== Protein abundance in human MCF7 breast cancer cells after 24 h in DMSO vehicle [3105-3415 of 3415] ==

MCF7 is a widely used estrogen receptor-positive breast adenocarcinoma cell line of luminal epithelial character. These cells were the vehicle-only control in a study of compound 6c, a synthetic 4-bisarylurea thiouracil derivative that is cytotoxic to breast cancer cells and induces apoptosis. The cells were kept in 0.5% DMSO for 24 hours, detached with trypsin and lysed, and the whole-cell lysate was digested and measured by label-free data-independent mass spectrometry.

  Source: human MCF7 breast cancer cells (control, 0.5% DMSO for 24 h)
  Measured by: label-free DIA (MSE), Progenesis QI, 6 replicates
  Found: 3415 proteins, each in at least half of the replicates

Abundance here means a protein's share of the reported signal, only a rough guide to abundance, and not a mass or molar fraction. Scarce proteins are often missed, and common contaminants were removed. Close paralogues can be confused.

PDXDC2P (Putative pyridoxal-dependent decarboxylase domain-containing protein 2): 7.8 ppm; SMG8 (Nonsense-mediated mRNA decay factor SMG8): 7.8 ppm; CLCC1 (Chloride channel CLIC-like protein 1): 7.8 ppm; WARS2 (Tryptophan--tRNA ligase, mitochondrial): 7.8 ppm; NID2 (Nidogen-2): 7.7 ppm; RAB1C (Putative Ras-related protein Rab-1C): 7.7 ppm; CLNS1A (Methylosome subunit pICln): 7.7 ppm; GRSF1 (G-rich sequence factor 1): 7.7 ppm; CNTN2 (Contactin-2): 7.6 ppm; CDC7 (Cell division cycle 7-related protein kinase): 7.6 ppm; ATP6V1B1 (V-type proton ATPase subunit B, kidney isoform): 7.5 ppm; ACSF3 (Malonate--CoA ligase ACSF3, mitochondrial): 7.5 ppm; SRSF2 (Serine/arginine-rich splicing factor 2): 7.5 ppm; CAPN2 (Calpain-2 catalytic subunit): 7.5 ppm; CAPN3 (Calpain-3): 7.4 ppm; SI (Sucrase-isomaltase, intestinal): 7.4 ppm; SLC25A12 (Electrogenic aspartate/glutamate antiporter SLC25A12, mitochondrial): 7.4 ppm; FLAD1 (FAD synthase): 7.4 ppm; ACTR1B (Beta-centractin): 7.4 ppm; PRRC2B (Protein PRRC2B): 7.3 ppm; FANCD2 (Fanconi anemia group D2 protein): 7.3 ppm; COG3 (Conserved oligomeric Golgi complex subunit 3): 7.3 ppm; KCNT2 (Potassium channel subfamily T member 2): 7.3 ppm; MYZAP (Myocardial zonula adherens protein): 7.2 ppm; CPNE8 (Copine-8): 7.2 ppm; GBE1 (1,4-alpha-glucan-branching enzyme): 7.2 ppm; FGFR3 (Fibroblast growth factor receptor 3): 7.2 ppm; SCN9A (Sodium channel protein type 9 subunit alpha): 7.2 ppm; CNNM1 (Metal transporter CNNM1): 7.1 ppm.
ADCY5 (Adenylate cyclase type 5): 7.1 ppm; ZNF197 (Zinc finger protein 197): 7.1 ppm; MYO1H (Unconventional myosin-Ih): 7 ppm; METAP2 (Methionine aminopeptidase 2): 7 ppm; UVRAG (UV radiation resistance-associated gene protein): 7 ppm; MXI1 (Max-interacting protein 1): 6.9 ppm; ACOX3 (Peroxisomal acyl-coenzyme A oxidase 3): 6.9 ppm; TNFAIP2 (Tumor necrosis factor alpha-induced protein 2): 6.9 ppm, detected in 5 of 6; GNA12 (Guanine nucleotide-binding protein subunit alpha-12): 6.9 ppm; MTMR3 (Phosphatidylinositol-3,5-bisphosphate 3-phosphatase MTMR3): 6.9 ppm; KIAA0586 (Protein TALPID3): 6.8 ppm; DNAJA4 (DnaJ homolog subfamily A member 4): 6.8 ppm; CDC42BPG (Serine/threonine-protein kinase MRCK gamma): 6.8 ppm; RAB43 (Ras-related protein Rab-43): 6.8 ppm; NAPG (Gamma-soluble NSF attachment protein): 6.7 ppm; CEP95 (Centrosomal protein of 95 kDa): 6.7 ppm; ARF1 (ADP-ribosylation factor 1): 6.7 ppm, detected in 3 of 6; PRKAB1 (5'-AMP-activated protein kinase subunit beta-1): 6.7 ppm; CXXC5 (CXXC-type zinc finger protein 5): 6.6 ppm; ADAMTS9 (A disintegrin and metalloproteinase with thrombospondin motifs 9): 6.6 ppm; SLC12A6 (Solute carrier family 12 member 6): 6.6 ppm; GINS2 (DNA replication complex GINS protein PSF2): 6.6 ppm; ZNF646 (Zinc finger protein 646): 6.6 ppm; HEXA (Beta-hexosaminidase subunit alpha): 6.6 ppm; SSC5D (Soluble scavenger receptor cysteine-rich domain-containing protein SSC5D): 6.5 ppm, detected in 4 of 6; PIK3R2 (Phosphatidylinositol 3-kinase regulatory subunit beta): 6.4 ppm; HYDIN (Hydrocephalus-inducing protein homolog): 6.4 ppm; CENPT (Centromere protein T): 6.4 ppm; PPFIBP1 (Liprin-beta-1): 6.4 ppm.
MTUS1 (Microtubule-associated tumor suppressor 1): 6.4 ppm; GSE1 (Genetic suppressor element 1): 6.4 ppm; PTCD1 (Pentatricopeptide repeat-containing protein 1, mitochondrial): 6.3 ppm; MICU3 (Calcium uptake protein 3, mitochondrial): 6.3 ppm; SEMA3B (Semaphorin-3B): 6.3 ppm; KCTD19 (BTB/POZ domain-containing protein KCTD19): 6.3 ppm; PRKAR2B (cAMP-dependent protein kinase type II-beta regulatory subunit): 6.3 ppm; PATJ (InaD-like protein): 6.3 ppm; MYO18A (Unconventional myosin-XVIIIa): 6.3 ppm; PTPRJ (Receptor-type tyrosine-protein phosphatase eta): 6.2 ppm; ARAP2 (Arf-GAP with Rho-GAP domain, ANK repeat and PH domain-containing protein 2): 6.2 ppm; E9PAM4 (Phosphatidylinositol 4-kinase type 2): 6.2 ppm; EPHX1 (Epoxide hydrolase 1): 6.2 ppm; ARHGEF19 (Rho guanine nucleotide exchange factor 19): 6.2 ppm; GNA14 (Guanine nucleotide-binding protein subunit alpha-14): 6.2 ppm; ECT2 (Protein ECT2): 6.1 ppm; LUC7L2 (Putative RNA-binding protein Luc7-like 2): 6 ppm; EVPL (Envoplakin): 6 ppm; HEATR5A (HEAT repeat-containing protein 5A): 6 ppm; ARFGEF2 (Brefeldin A-inhibited guanine nucleotide-exchange protein 2): 5.9 ppm; IQCE (IQ domain-containing protein E): 5.9 ppm; SCG3 (Secretogranin-3): 5.8 ppm; TCIRG1 (V-type proton ATPase 116 kDa subunit a 3): 5.8 ppm; ANXA1 (Annexin A1): 5.7 ppm; DORIP1 (Dopamine receptor-interacting protein 1): 5.7 ppm; AP5B1 (AP-5 complex subunit beta-1): 5.7 ppm; C4orf36 (Uncharacterized protein C4orf36): 5.7 ppm; KDM2A (Lysine-specific demethylase 2A): 5.6 ppm; KCNT1 (Potassium channel subfamily T member 1): 5.6 ppm.
CTNNA2 (Catenin alpha-2): 5.6 ppm; ETAA1 (Ewing's tumor-associated antigen 1): 5.5 ppm; STX7 (Syntaxin-7): 5.5 ppm; WDR81 (WD repeat-containing protein 81): 5.5 ppm; SCYL1 (N-terminal kinase-like protein): 5.5 ppm; VPS16 (Vacuolar protein sorting-associated protein 16 homolog): 5.5 ppm; SYNM (Synemin): 5.4 ppm; LRPAP1 (Alpha-2-macroglobulin receptor-associated protein): 5.4 ppm; GGH (Gamma-glutamyl hydrolase): 5.4 ppm; ADAMTS12 (A disintegrin and metalloproteinase with thrombospondin motifs 12): 5.4 ppm; PRPF18 (Pre-mRNA-splicing factor 18): 5.4 ppm; ZNF420 (Zinc finger protein 420): 5.3 ppm; KIF28P (Kinesin-like protein KIF28P): 5.3 ppm; TERB1 (Telomere repeats-binding bouquet formation protein 1): 5.3 ppm; VAV3 (Guanine nucleotide exchange factor VAV3): 5.3 ppm; ADCY9 (Adenylate cyclase type 9): 5.3 ppm; ABCC2 (ATP-binding cassette sub-family C member 2): 5.2 ppm; CCDC136 (Coiled-coil domain-containing protein 136): 5.2 ppm; PTPRT (Receptor-type tyrosine-protein phosphatase T): 5.1 ppm; ERO1B (ERO1-like protein beta): 5.1 ppm; MICAL3 ([F-actin]-monooxygenase MICAL3): 5 ppm; RBL1 (Retinoblastoma-like protein 1): 5 ppm; CPT2 (Carnitine O-palmitoyltransferase 2, mitochondrial): 5 ppm; RUBCNL (Protein associated with UVRAG as autophagy enhancer): 4.9 ppm; GNAT3 (Guanine nucleotide-binding protein G(t) subunit alpha-3): 4.9 ppm; PRDM16 (Histone-lysine N-methyltransferase PRDM16): 4.8 ppm; CCDC90B (Coiled-coil domain-containing protein 90B, mitochondrial): 4.8 ppm; PCCA (Propionyl-CoA carboxylase alpha chain, mitochondrial): 4.8 ppm; FAAH (Fatty-acid amide hydrolase 1): 4.8 ppm.
A1CF (APOBEC1 complementation factor): 4.7 ppm; ZSCAN30 (Zinc finger and SCAN domain-containing protein 30): 4.7 ppm; PICK1 (PRKCA-binding protein): 4.7 ppm; CFAP44 (Cilia- and flagella-associated protein 44): 4.7 ppm; B3GNT9 (UDP-GlcNAc:betaGal beta-1,3-N-acetylglucosaminyltransferase 9): 4.7 ppm; RETSAT (All-trans-retinol 13,14-reductase): 4.7 ppm; GTF2IRD1 (General transcription factor II-I repeat domain-containing protein 1): 4.6 ppm; CERT1 (Ceramide transfer protein): 4.6 ppm; AGO1 (Protein argonaute-1): 4.5 ppm; FAM241A (Uncharacterized protein FAM241A): 4.5 ppm; MUSK (Muscle, skeletal receptor tyrosine-protein kinase): 4.5 ppm; TAB3 (TGF-beta-activated kinase 1 and MAP3K7-binding protein 3): 4.5 ppm; APAF1 (Apoptotic protease-activating factor 1): 4.5 ppm; SLITRK3 (SLIT and NTRK-like protein 3): 4.5 ppm; TIAM2 (Rho guanine nucleotide exchange factor TIAM2): 4.4 ppm; C6orf118 (Uncharacterized protein C6orf118): 4.4 ppm; PLCB1 (1-phosphatidylinositol 4,5-bisphosphate phosphodiesterase beta-1): 4.4 ppm; PASK (PAS domain-containing serine/threonine-protein kinase): 4.4 ppm; TRPC3 (Short transient receptor potential channel 3): 4.4 ppm; FGFR1 (Fibroblast growth factor receptor 1): 4.4 ppm; RACGAP1 (Rac GTPase-activating protein 1): 4.4 ppm; TAF4B (Transcription initiation factor TFIID subunit 4B): 4.3 ppm; CAMKK2 (Calcium/calmodulin-dependent protein kinase kinase 2): 4.3 ppm; ZNF585B (Zinc finger protein 585B): 4.3 ppm; MORF4L2 (Mortality factor 4-like protein 2): 4.3 ppm, detected in 5 of 6; TJP3 (Tight junction protein ZO-3): 4.3 ppm; SCP2D1 (SCP2 sterol-binding domain-containing protein 1): 4.2 ppm; SEC63 (Translocation protein SEC63 homolog): 4.2 ppm; ZNF630 (Zinc finger protein 630): 4.2 ppm.
ACBD3 (Golgi resident protein GCP60): 4.2 ppm; SNRPG (Small nuclear ribonucleoprotein G): 4.2 ppm; SLC2A1 (Solute carrier family 2, facilitated glucose transporter member 1): 4.1 ppm; PCYOX1L (Prenylcysteine oxidase 1-like): 4 ppm; DIXDC1 (Dixin): 4 ppm; DVL1P1/DVL1 (Putative segment polarity protein dishevelled homolog DVL1P1): 4 ppm; PYGM (Glycogen phosphorylase, muscle form): 3.9 ppm; ARID1A (AT-rich interactive domain-containing protein 1A): 3.8 ppm; DNAJC8 (DnaJ homolog subfamily C member 8): 3.8 ppm; GIPC3 (PDZ domain-containing protein GIPC3): 3.8 ppm; BRD10 (Uncharacterized bromodomain-containing protein 10): 3.7 ppm; MYOM1 (Myomesin-1): 3.7 ppm; EML4 (Echinoderm microtubule-associated protein-like 4): 3.7 ppm; OGT (UDP-N-acetylglucosamine--peptide N-acetylglucosaminyltransferase 110 kDa subunit): 3.7 ppm; XRCC1 (DNA repair protein XRCC1): 3.7 ppm; GAA (Lysosomal alpha-glucosidase): 3.7 ppm; STX12 (Syntaxin-12): 3.6 ppm; CEP192 (Centrosomal protein of 192 kDa): 3.5 ppm; TIGD3 (Tigger transposable element-derived protein 3): 3.5 ppm; ATP11A (Phospholipid-transporting ATPase IH): 3.5 ppm, detected in 5 of 6; ZNF618 (Zinc finger protein 618): 3.5 ppm; NDUFS2 (NADH dehydrogenase [ubiquinone] iron-sulfur protein 2, mitochondrial): 3.5 ppm; KMT2A (Histone-lysine N-methyltransferase 2A): 3.4 ppm; ACTC1/ACTA2/ACTG2/… (Actin, alpha cardiac muscle 1): 3.3 ppm; DLGAP1 (Disks large-associated protein 1): 3.3 ppm; TMEM260 (Protein O-mannosyl-transferase TMEM260): 3.3 ppm; MX1 (Interferon-induced GTP-binding protein Mx1): 3.3 ppm, detected in 5 of 6; COX7A2 (Cytochrome c oxidase subunit 7A2, mitochondrial): 3.3 ppm; AXDND1 (Axonemal dynein light chain domain-containing protein 1): 3.2 ppm.
EPB41L3 (Band 4.1-like protein 3): 3.2 ppm; PPRC1 (Peroxisome proliferator-activated receptor gamma coactivator-related protein 1): 3.1 ppm; DDX3Y (ATP-dependent RNA helicase DDX3Y): 3.1 ppm; PTPRD (Receptor-type tyrosine-protein phosphatase delta): 3.1 ppm; CEP112 (Centrosomal protein of 112 kDa): 3.1 ppm; TRIM59 (Tripartite motif-containing protein 59): 3.1 ppm, detected in 5 of 6; DZIP1 (Cilium assembly protein DZIP1): 3 ppm; PYCR1 (Pyrroline-5-carboxylate reductase 1, mitochondrial): 3 ppm, detected in 5 of 6; COL6A6 (Collagen alpha-6(VI) chain): 3 ppm; MAN2B2 (Epididymis-specific alpha-mannosidase): 3 ppm; WDHD1 (WD repeat and HMG-box DNA-binding protein 1): 2.9 ppm, detected in 5 of 6; VPS11 (Vacuolar protein sorting-associated protein 11 homolog): 2.9 ppm; FAM81B (Protein FAM81B): 2.9 ppm; STRN4 (Striatin-4): 2.8 ppm, detected in 3 of 6; SEC61A1 (Protein transport protein Sec61 subunit alpha isoform 1): 2.8 ppm; KDM5D (Lysine-specific demethylase 5D): 2.8 ppm; GRID2IP (Delphilin): 2.8 ppm; TRPM6 (Transient receptor potential cation channel subfamily M member 6): 2.7 ppm; LDLR (Low-density lipoprotein receptor): 2.7 ppm; SEPTIN14 (Septin-14): 2.7 ppm; AATK (Serine/threonine-protein kinase LMTK1): 2.7 ppm; NGLY1 (Peptide-N(4)-(N-acetyl-beta-glucosaminyl)asparagine amidase): 2.6 ppm; TMTC3 (Protein O-mannosyl-transferase TMTC3): 2.6 ppm; UBQLN2 (Ubiquilin-2): 2.6 ppm; PAF1 (RNA polymerase II-associated factor 1 homolog): 2.6 ppm; PUM3 (Pumilio homolog 3): 2.6 ppm; NETO2 (Neuropilin and tolloid-like protein 2): 2.5 ppm, detected in 4 of 6; SEH1L (Nucleoporin SEH1): 2.5 ppm; KIAA0232 (Uncharacterized protein KIAA0232): 2.5 ppm, detected in 5 of 6.
PPP2R2A (Serine/threonine-protein phosphatase 2A 55 kDa regulatory subunit B alpha isoform): 2.5 ppm; RTN3 (Reticulon-3): 2.5 ppm; KPNA3 (Importin subunit alpha-4): 2.4 ppm; SH3BP4 (SH3 domain-binding protein 4): 2.4 ppm; NRDC (Nardilysin): 2.4 ppm; IFT172 (Intraflagellar transport protein 172 homolog): 2.4 ppm; GLUD2 (Glutamate dehydrogenase 2, mitochondrial): 2.4 ppm; MXD3 (Max dimerization protein 3): 2.3 ppm; ASXL2 (Putative Polycomb group protein ASXL2): 2.3 ppm, detected in 4 of 6; MAN2A2 (Alpha-mannosidase 2x): 2.3 ppm; NUCKS1 (Nuclear ubiquitous casein and cyclin-dependent kinase substrate 1): 2.3 ppm; RGS16 (Regulator of G-protein signaling 16): 2.3 ppm; PIK3C3 (Phosphatidylinositol 3-kinase catalytic subunit type 3): 2.2 ppm; CAMSAP2 (Calmodulin-regulated spectrin-associated protein 2): 2.1 ppm; DDX20 (Probable ATP-dependent RNA helicase DDX20): 2.1 ppm, detected in 5 of 6; NECAB2 (N-terminal EF-hand calcium-binding protein 2): 2.1 ppm, detected in 5 of 6; UQCR10 (Cytochrome b-c1 complex subunit 9): 2 ppm; ODAD2 (Outer dynein arm-docking complex subunit 2): 2 ppm; PLAA (Phospholipase A-2-activating protein): 1.9 ppm; OTOA (Otoancorin): 1.9 ppm; PPP4R1 (Serine/threonine-protein phosphatase 4 regulatory subunit 1): 1.9 ppm, detected in 5 of 6; ERGIC2 (Endoplasmic reticulum-Golgi intermediate compartment protein 2): 1.8 ppm; RPL34 (Large ribosomal subunit protein eL34): 1.8 ppm; QNG1 (Queuosine 5'-phosphate N-glycosylase/hydrolase): 1.8 ppm; NEDD9 (Enhancer of filamentation 1): 1.7 ppm; ARHGEF16 (Rho guanine nucleotide exchange factor 16): 1.7 ppm; ERVK-9/HERVK_113/ERVK-7/… (Endogenous retrovirus group K member 9 Pol protein): 1.7 ppm; MAP3K21 (Mitogen-activated protein kinase kinase kinase 21): 1.7 ppm; IFT122 (Intraflagellar transport protein 122 homolog): 1.7 ppm.
ATP6V0A1 (V-type proton ATPase 116 kDa subunit a 1): 1.6 ppm, detected in 4 of 6; GRIK2 (Glutamate receptor ionotropic, kainate 2): 1.6 ppm; TUBGCP5 (Gamma-tubulin complex component 5): 1.6 ppm; SACM1L (Phosphatidylinositol-3-phosphatase SAC1): 1.5 ppm; ATP4A (Potassium-transporting ATPase alpha chain 1): 1.5 ppm; NLRP4 (NACHT, LRR and PYD domains-containing protein 4): 1.5 ppm; GEMIN4 (Gem-associated protein 4): 1.5 ppm; MKKS (Alternative protein MKKS): 1.5 ppm, detected in 5 of 6; CLASP2 (CLIP-associating protein 2): 1.5 ppm; ECE1 (Endothelin-converting enzyme 1): 1.4 ppm; WASHC5 (WASH complex subunit 5): 1.4 ppm; MRTFB (Myocardin-related transcription factor B): 1.4 ppm; MTA1 (Metastasis-associated protein MTA1): 1.4 ppm; SULT1A3/SULT1A4 (Sulfotransferase 1A3): 1.4 ppm; RPL13A (Large ribosomal subunit protein uL13): 1.4 ppm; ERC2 (ERC protein 2): 1.4 ppm; N4BP2 (NEDD4-binding protein 2): 1.4 ppm; PECAM1 (Platelet endothelial cell adhesion molecule): 1.3 ppm; CYP4F8 (Cytochrome P450 4F8): 1.3 ppm; NEDD1 (Protein NEDD1): 1.3 ppm; ADAD1 (Adenosine deaminase domain-containing protein 1): 1.2 ppm; TULP4 (Tubby-related protein 4): 1.2 ppm, detected in 5 of 6; SSR1 (Signal sequence receptor subunit alpha): 1.2 ppm, detected in 3 of 6; ACTN2 (Alpha-actinin-2): 1.2 ppm, detected in 5 of 6; ABHD10 (Palmitoyl-protein thioesterase ABHD10, mitochondrial): 1.2 ppm, detected in 5 of 6; ZNF510 (Zinc finger protein 510): 1.2 ppm; PRP4K (Serine/threonine-protein kinase PRP4 homolog): 1.2 ppm; CABYR (Calcium-binding tyrosine phosphorylation-regulated protein): 1.2 ppm; GYG1 (Glycogenin-1): 1.2 ppm.
BACH2 (Transcription regulator protein BACH2): 1.1 ppm, detected in 3 of 6; CFAP221 (Cilia- and flagella-associated protein 221): 1 ppm; ARHGAP35 (Rho GTPase-activating protein 35): 1 ppm; SEMA6A (Semaphorin-6A): 1 ppm; VPS29 (Vacuolar protein sorting-associated protein 29): 0.99 ppm, detected in 3 of 6; RER1 (Protein RER1): 0.89 ppm, detected in 5 of 6; SQOR (Sulfide:quinone oxidoreductase, mitochondrial): 0.8 ppm; WDR31 (WD repeat-containing protein 31): 0.79 ppm; RAD50 (DNA repair protein RAD50): 0.78 ppm, detected in 5 of 6; R3HCC1 (R3H and coiled-coil domain-containing protein 1): 0.76 ppm; NCLN (BOS complex subunit NCLN): 0.7 ppm; PPFIA4 (Liprin-alpha-4): 0.69 ppm, detected in 4 of 6; COL12A1 (Collagen alpha-1(XII) chain): 0.64 ppm; EXOSC1 (Exosome complex component CSL4): 0.64 ppm, detected in 3 of 6; HEG1 (Protein HEG homolog 1): 0.6 ppm; L1TD1 (LINE-1 type transposase domain-containing protein 1): 0.57 ppm; GREB1L (GREB1-like protein): 0.57 ppm; ZBTB16 (Zinc finger and BTB domain-containing protein 16): 0.54 ppm; PCDHB1 (Protocadherin beta-1): 0.53 ppm, detected in 5 of 6; GDF15 (Growth/differentiation factor 15): 0.5 ppm; ARHGEF11 (Rho guanine nucleotide exchange factor 11): 0.45 ppm, detected in 5 of 6; PDCD11 (Protein RRP5 homolog): 0.42 ppm, detected in 5 of 6; GSTO1 (Glutathione S-transferase omega-1): 0.41 ppm; FRMD4A (FERM domain-containing protein 4A): 0.4 ppm; ABCB6 (ATP-binding cassette sub-family B member 6): 0.4 ppm; ZNF224 (Zinc finger protein 224): 0.4 ppm; PAN3 (PAN2-PAN3 deadenylation complex subunit PAN3): 0.4 ppm, detected in 4 of 6; CACNA1C (Voltage-dependent L-type calcium channel subunit alpha): 0.37 ppm, detected in 3 of 6; PTGES2 (Prostaglandin E synthase 2): 0.37 ppm.
ADGRL2 (Adhesion G protein-coupled receptor L2): 0.36 ppm, detected in 4 of 6; ANKRD24 (Ankyrin repeat domain-containing protein 24): 0.35 ppm, detected in 5 of 6; AMER3 (APC membrane recruitment protein 3): 0.34 ppm, detected in 3 of 6; ANLN (Anillin): 0.33 ppm, detected in 3 of 6; MYO7B (Unconventional myosin-VIIb): 0.33 ppm; GABBR1 (Gamma-aminobutyric acid type B receptor subunit 1): 0.33 ppm; GAS2L2 (GAS2-like protein 2): 0.33 ppm; ACVR1B (Activin receptor type-1B): 0.29 ppm, detected in 3 of 6; WDR55 (WD repeat-containing protein 55): 0.25 ppm; MAST3 (Microtubule-associated serine/threonine-protein kinase 3): 0.23 ppm, detected in 3 of 6; KDM5A (Lysine-specific demethylase 5A): 0.22 ppm, detected in 4 of 6; ERICH6 (Glutamate-rich protein 6): 0.2 ppm; CLU (Clusterin): 0.16 ppm, detected in 3 of 6; RIC1 (Guanine nucleotide exchange factor subunit RIC1): 0.15 ppm, detected in 5 of 6; ADGRL1 (Adhesion G protein-coupled receptor L1): 0.089 ppm, detected in 5 of 6; FARP1 (FERM, ARHGEF and pleckstrin domain-containing protein 1): 0.089 ppm, detected in 3 of 6; ODAD4 (Outer dynein arm-docking complex subunit 4): 0.072 ppm, detected in 3 of 6; AFAP1L1 (Actin filament-associated protein 1-like 1): 0.054 ppm, detected in 5 of 6; ASAP2 (Arf-GAP with SH3 domain, ANK repeat and PH domain-containing protein 2): 0.038 ppm, detected in 4 of 6; EEA1 (Early endosome antigen 1): 0.033 ppm, detected in 3 of 6; RAB12 (Ras-related protein Rab-12): 0.017 ppm.